Title: WASHC3 – WASH complex subunit 3, Bos taurus

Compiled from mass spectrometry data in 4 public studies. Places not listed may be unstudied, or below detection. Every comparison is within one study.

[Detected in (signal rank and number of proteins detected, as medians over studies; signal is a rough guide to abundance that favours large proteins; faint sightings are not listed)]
- 4-6 cell embryo	no. 1100 of 1600 (1 study)
- arcuate nucleus	no. 2200 of 4300 (1 study)
- kidney	no. 2900 of 5200 (1 study)
- testis	no. 3000 of 4400 (1 study)